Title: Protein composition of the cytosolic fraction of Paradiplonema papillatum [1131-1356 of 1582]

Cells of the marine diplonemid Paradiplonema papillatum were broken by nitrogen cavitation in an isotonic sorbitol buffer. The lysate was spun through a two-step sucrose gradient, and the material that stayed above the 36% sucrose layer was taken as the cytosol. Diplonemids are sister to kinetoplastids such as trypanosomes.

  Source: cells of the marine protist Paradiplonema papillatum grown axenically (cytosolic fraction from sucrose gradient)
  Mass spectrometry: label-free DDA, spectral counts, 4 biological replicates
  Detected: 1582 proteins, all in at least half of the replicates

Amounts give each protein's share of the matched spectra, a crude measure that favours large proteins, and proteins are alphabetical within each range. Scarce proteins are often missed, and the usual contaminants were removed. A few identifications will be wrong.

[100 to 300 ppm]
  DIPPA_00111.mRNA.1 Probable inactive purple acid phosphatase 1
  DIPPA_00208.mRNA.1 RNA-binding protein 8A
  DIPPA_00528.mRNA.1 Flagellar calcium-binding protein
  DIPPA_00910.mRNA.1
  DIPPA_01030.mRNA.1 Aldose reductase C
  DIPPA_01400.mRNA.1
  DIPPA_01963.mRNA.1 Eukaryotic translation initiation factor 2A
  DIPPA_02091.mRNA.1 Peptidyl-prolyl cis-trans isomerase C
  DIPPA_02918.mRNA.1 hypothetical protein
  DIPPA_02937.mRNA.1 hypothetical protein
  DIPPA_03055.mRNA.1 Eukaryotic peptide chain release factor subunit 1
  DIPPA_03626.mRNA.1
  DIPPA_03650.mRNA.1
  DIPPA_03783.mRNA.1 Tubulin alpha chain
  DIPPA_04288.mRNA.1
  DIPPA_05098.mRNA.1 hypothetical protein
  DIPPA_05484.mRNA.1 hypothetical protein
  DIPPA_05621.mRNA.1 VHS domain-containing protein At3g16270
  DIPPA_05665.mRNA.1 Peptidyl-prolyl cis-trans isomerase CYP40
  DIPPA_05691.mRNA.1 UPF0160 protein
  DIPPA_05902.mRNA.1 Phosphoserine aminotransferase
  DIPPA_05928.mRNA.1 hypothetical protein
  DIPPA_06083.mRNA.1 RNA-binding protein cabeza
  DIPPA_06105.mRNA.1 E3 ubiquitin-protein ligase TOM1-like
  DIPPA_06444.mRNA.1 cytochrome c oxidase subunit V
  DIPPA_06559.mRNA.1 hypothetical protein
  DIPPA_06829.mRNA.1
  DIPPA_06921.mRNA.1 hypothetical protein
  DIPPA_07139.mRNA.1 hypothetical protein
  DIPPA_07656.mRNA.1 hypothetical protein ACA1_215700
  DIPPA_08189.mRNA.1
  DIPPA_08444.mRNA.1 UPF0587 protein C2D10.03c
  DIPPA_08670.mRNA.1 U-box domain-containing protein 43
  DIPPA_08904.mRNA.1 Pre-mRNA cleavage factor Im 25 kDa subunit 2
  DIPPA_09094.mRNA.1 ABC transporter F family member 1
  DIPPA_09129.mRNA.1 26S proteasome non-ATPase regulatory subunit 14 homolog
  DIPPA_09456.mRNA.1
  DIPPA_09489.mRNA.1 hypothetical protein
  DIPPA_09874.mRNA.1 25S rRNA (cytosine-C(5))-methyltransferase nop2
  DIPPA_09911.mRNA.1 U3 small nucleolar RNA-associated protein 21 homolog
  DIPPA_11114.mRNA.1 hypothetical protein
  DIPPA_11233.mRNA.1 hypothetical protein conserved
  DIPPA_11714.mRNA.1
  DIPPA_11751.mRNA.1 hypothetical protein DQ04_00321030
  DIPPA_12000.mRNA.1 hypothetical protein
  DIPPA_12472.mRNA.1 Serine/threonine-protein phosphatase 4 catalytic subunit
  DIPPA_13038.mRNA.1 Translocon-associated protein subunit alpha
  DIPPA_13182.mRNA.1 Methylmalonyl-CoA epimerase mitochondrial
  DIPPA_13421.mRNA.1 Probable cysteine desulfurase
  DIPPA_13615.mRNA.1 Phospholipase D alpha 1
  DIPPA_14071.mRNA.1 Catalase-peroxidase 2
  DIPPA_14589.mRNA.1 hypothetical protein
  DIPPA_14616.mRNA.1
  DIPPA_14638.mRNA.1 hypothetical protein
  DIPPA_15224.mRNA.1 Pumilio homolog 5
  DIPPA_15290.mRNA.1 Acyl-CoA dehydrogenase
  DIPPA_15366.mRNA.1 hypothetical protein
  DIPPA_16002.mRNA.1
  DIPPA_16257.mRNA.1 Uncharacterized protein CG16817
  DIPPA_18126.mRNA.1 hypothetical protein
  DIPPA_18783.mRNA.1 Ribosome assembly factor mrt4
  DIPPA_19134.mRNA.1 Nucleolar GTP-binding protein 1
  DIPPA_20575.mRNA.1 2-oxoisovalerate dehydrogenase subunit beta mitochondrial
  DIPPA_20807.mRNA.1 hypothetical protein
  DIPPA_21395.mRNA.1 50S ribosomal protein L7/L12
  DIPPA_21469.mRNA.1 hypothetical protein
  DIPPA_21525.mRNA.1 hypothetical protein
  DIPPA_22119.mRNA.1 ADP ATP carrier protein
  DIPPA_22631.mRNA.1 Probable argininosuccinate lyase
  DIPPA_22766.mRNA.1 eukaryotic translation initiation factor 3 subunit 10 putative
  DIPPA_22841.mRNA.1 cytochrome C oxidase subunit IV putative
  DIPPA_22952.mRNA.1 Cytochrome c oxidase copper chaperone 1
  DIPPA_23063.mRNA.1 ATP-dependent RNA helicase DED1
  DIPPA_23484.mRNA.1 3-hydroxybutyryl-CoA dehydratase-like protein mitochondrial
  DIPPA_23530.mRNA.1 putative GTPase activating protein
  DIPPA_23626.mRNA.1 Ras-related protein Rab-1A
  DIPPA_24732.mRNA.1 Calpain-type cysteine protease DEK1
  DIPPA_24977.mRNA.1 rRNA-processing protein EBP2
  DIPPA_25797.mRNA.1 Malate synthase G
  DIPPA_25805.mRNA.1
  DIPPA_25808.mRNA.1 Pyruvate kinase
  DIPPA_26281.mRNA.1
  DIPPA_26918.mRNA.1 Signal recognition particle 9 kDa protein
  DIPPA_26993.mRNA.1 Tyrosine decarboxylase 1
  DIPPA_28736.mRNA.1 hypothetical protein
  DIPPA_28874.mRNA.1 AP-4 complex subunit epsilon
  DIPPA_28945.mRNA.1 Actin-related protein 2/3 complex subunit 2
  DIPPA_29412.mRNA.1
  DIPPA_30232.mRNA.1 Phospho-2-dehydro-3-deoxyheptonate aldolase Tyr-sensitive
  DIPPA_31303.mRNA.1
  DIPPA_31739.mRNA.1 Autophagy-related protein 8
  DIPPA_32317.mRNA.1 H/ACA ribonucleoprotein complex subunit 1
  DIPPA_34290.mRNA.1 hypothetical protein
  DIPPA_35145.mRNA.1 TIP41-like protein
  DIPPA_35189.mRNA.1 Proliferating cell nuclear antigen
  DIPPA_35601.mRNA.1 DIS3-like exonuclease 2
  DIPPA_35948.mRNA.1 Probable prefoldin subunit 5
  DIPPA_56949.mRNA.1 Uncharacterized protein
  DIPPA_70171.mRNA.1 hypothetical protein
  TR133520__c8_g2_i1__m.32469 #MITO 1 Mitoprot #PFAM PF00125.19 Histone Core histone H2A/H2B/H3/H4 #BLASTP_UNIREF90 7e-18 Histone H2B

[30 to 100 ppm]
  DIPPA_00059.mRNA.1
  DIPPA_00105.mRNA.1 Ataxin-2 homolog
  DIPPA_00123.mRNA.1 hypothetical protein
  DIPPA_00406.mRNA.1 hypothetical protein TM35_000292410
  DIPPA_00561.mRNA.1 hypothetical protein conserved
  DIPPA_00675.mRNA.1 hypothetical protein
  DIPPA_01340.mRNA.1
  DIPPA_01469.mRNA.1
  DIPPA_01523.mRNA.1 ABC transporter F family member 3
  DIPPA_02130.mRNA.1 hypothetical protein
  DIPPA_02697.mRNA.1
  DIPPA_02932.mRNA.1 hypothetical protein
  DIPPA_02999.mRNA.1 Caltractin
  DIPPA_03237.mRNA.1 Peptidyl-prolyl cis-trans isomerase
  DIPPA_03337.mRNA.1
  DIPPA_04402.mRNA.1
  DIPPA_04615.mRNA.1 6-phosphogluconate dehydrogenase decarboxylating
  DIPPA_04907.mRNA.1 ABC transporter E family member 2
  DIPPA_05054.mRNA.1 GTP-binding nuclear protein spi1
  DIPPA_05132.mRNA.1 hypothetical protein
  DIPPA_05835.mRNA.1 CBL-interacting protein kinase 32
  DIPPA_06465.mRNA.1
  DIPPA_06547.mRNA.1
  DIPPA_07468.mRNA.1 Thioredoxin domain-containing protein 12 OS_Homo sapiens GN_TXNDC12 PE_1 SV_1
  DIPPA_08161.mRNA.1 Kinesin-like protein KIN-1
  DIPPA_08351.mRNA.1 Calmodulin
  DIPPA_08622.mRNA.1 DnaJ protein ERDJ3B
  DIPPA_08852.mRNA.1
  DIPPA_08902.mRNA.1
  DIPPA_09316.mRNA.1 40S ribosomal protein S16
  DIPPA_09337.mRNA.1 hypothetical protein
  DIPPA_09583.mRNA.1 Putative cytochrome P450 CYP13A10
  DIPPA_10167.mRNA.1 Chaperone protein DnaJ
  DIPPA_10368.mRNA.1 ATP-dependent protease subunit HslV
  DIPPA_10501.mRNA.1 Hypoxanthine/guanine phosphoribosyltransferase
  DIPPA_10599.mRNA.1 hypothetical protein
  DIPPA_10954.mRNA.2 Aldehyde dehydrogenase family 2 member B4 mitochondrial
  DIPPA_11181.mRNA.1 hypothetical protein
  DIPPA_11289.mRNA.1
  DIPPA_11409.mRNA.1 threonine 3-dehydrogenase
  DIPPA_11785.mRNA.1 Protein NIF3 homolog
  DIPPA_12342.mRNA.1 hypothetical protein
  DIPPA_12569.mRNA.1 Thioredoxin-2 mitochondrial
  DIPPA_12605.mRNA.1 Alpha-taxilin OS_Homo sapiens GN_TXLNA PE_1 SV_3
  DIPPA_12910.mRNA.1 2-amino-3-carboxymuconate-6-semialdehyde decarboxylase
  DIPPA_12989.mRNA.1 3-hydroxyacyl-CoA dehydrogenase type-2
  DIPPA_13413.mRNA.1 hypothetical protein
  DIPPA_14393.mRNA.1 Alpha-N-acetylglucosaminidase
  DIPPA_14542.mRNA.1 N-glycosidase YbiA
  DIPPA_14783.mRNA.1
  DIPPA_14880.mRNA.1
  DIPPA_14981.mRNA.1 hypothetical protein
  DIPPA_15189.mRNA.1
  DIPPA_15765.mRNA.1
  DIPPA_15874.mRNA.1 ATP-dependent RNA helicase FAL1
  DIPPA_17068.mRNA.1 Dihydrolipoyllysine-residue succinyltransferase component of 2-oxoglutarate dehydrogenase complex, mitochondrial
  DIPPA_17180.mRNA.1 Ethanolamine-phosphate cytidylyltransferase
  DIPPA_17636.mRNA.1 hypothetical protein
  DIPPA_17900.mRNA.1 Cytochrome c peroxidase mitochondrial
  DIPPA_18039.mRNA.1
  DIPPA_18216.mRNA.1 hypothetical protein DQ04_01101110
  DIPPA_18383.mRNA.1 RNA-binding protein 1
  DIPPA_18705.mRNA.1 Ras-related protein RABB1c
  DIPPA_18727.mRNA.1 Basic transcription factor 3
  DIPPA_18933.mRNA.1
  DIPPA_19331.mRNA.1
  DIPPA_19686.mRNA.1 hypothetical protein
  DIPPA_19789.mRNA.1 NADP-dependent 3-hydroxy acid dehydrogenase YdfG
  DIPPA_20038.mRNA.1 Histone-lysine N-methyltransferase ATXR2
  DIPPA_20167.mRNA.1 Ribose-phosphate pyrophosphokinase
  DIPPA_20456.mRNA.1 hypothetical protein
  DIPPA_20632.mRNA.1 Gamma-glutamyl hydrolase A
  DIPPA_20659.mRNA.1 Multidrug resistance protein 1
  DIPPA_21482.mRNA.1
  DIPPA_21519.mRNA.1 Probable importin subunit beta-4
  DIPPA_21537.mRNA.1
  DIPPA_21593.mRNA.1 hypothetical protein Tco025E_03150
  DIPPA_21692.mRNA.1 NFU1 iron-sulfur cluster scaffold homolog mitochondrial
  DIPPA_22186.mRNA.1 Actin-related protein 3
  DIPPA_22316.mRNA.1 Putative monooxygenase Rv1533
  DIPPA_22461.mRNA.1 Probable serine/threonine-protein kinase PkwA
  DIPPA_22786.mRNA.1
  DIPPA_22864.mRNA.1 General negative regulator of transcription subunit 3
  DIPPA_22921.mRNA.1 Phosphoribosylformylglycinamidine cyclo-ligase
  DIPPA_24025.mRNA.1 Eukaryotic translation initiation factor 4E
  DIPPA_24286.mRNA.1 RAN GTPase-activating protein 1
  DIPPA_24396.mRNA.1 Malignant T-cell-amplified sequence 1 homolog
  DIPPA_24422.mRNA.1 conserved hypothetical protein
  DIPPA_24875.mRNA.1 reticulon domain protein
  DIPPA_24951.mRNA.1 Protein transport protein sec13
  DIPPA_25191.mRNA.1 2-oxoglutarate dehydrogenase mitochondrial
  DIPPA_25253.mRNA.1 Putative serine protease F56F10.1
  DIPPA_25262.mRNA.1 hypothetical protein
  DIPPA_25737.mRNA.1 FERM domain-containing protein C
  DIPPA_26258.mRNA.1 Flagellar attachment zone protein 1
  DIPPA_26287.mRNA.1 Histone H2B.1
  DIPPA_28059.mRNA.1 V-type proton ATPase subunit a2
  DIPPA_28315.mRNA.1 hypothetical protein
  DIPPA_28963.mRNA.1 hypothetical protein
  DIPPA_29497.mRNA.1 Cysteine dioxygenase
  DIPPA_29650.mRNA.1 hypothetical protein
  DIPPA_31036.mRNA.1 Coatomer subunit epsilon-1
  DIPPA_31283.mRNA.1 Putative glucose-6-phosphate 1-epimerase
  DIPPA_31628.mRNA.1 Lipase
  DIPPA_31721.mRNA.1 Translocon-associated protein subunit beta
  DIPPA_32306.mRNA.1 Extracellular signal-regulated kinase 2
  DIPPA_32749.mRNA.1 GTP-binding protein TypA/BipA homolog
  DIPPA_32844.mRNA.1 Protein transport protein Sec24-like At3g07100
  DIPPA_32874.mRNA.1 Probable alpha-L-arabinofuranosidase B
  DIPPA_32963.mRNA.1 hypothetical protein
  DIPPA_33249.mRNA.1 Glyoxylate/succinic semialdehyde reductase 1
  DIPPA_33283.mRNA.1 Asparagine synthetase [glutamine-hydrolyzing] 1
  DIPPA_33407.mRNA.1 Calmodulin
  DIPPA_33597.mRNA.1 Tryptophan synthase beta chain 1
  DIPPA_33909.mRNA.1 hypothetical protein unknown function
  DIPPA_34332.mRNA.1 Mitogen-activated protein kinase 10
  DIPPA_34579.mRNA.1
  DIPPA_34690.mRNA.1 Ubiquitin domain-containing protein DSK2
  DIPPA_35322.mRNA.1 hypothetical protein
  DIPPA_35442.mRNA.1 Fumarate hydratase class I aerobic
  DIPPA_35921.mRNA.1
  DIPPA_35957.mRNA.1 hypothetical protein
  DIPPA_63332.mRNA.1 Glycine-rich protein 2, putative
  TR116486__c0_g1_i1__m.26999 #MITO 0 #PFAM 5 x PF13432.1 TPR_16 Tetratricopeptide repeat
  TR59996__c0_g1_i2__m.8884 #MITO 2 Predotar,Mitoprot #PFAM PF01199.13 Ribosomal_L34e Ribosomal protein L34e #BLASTP_UNIREF90 9e-26 60S ribosomal protein L34
  TR63202__c2_g3_i1__m.10091 #MITO 0 #PFAM 4 x PF00098.18 zf-CCHC Zinc knuckle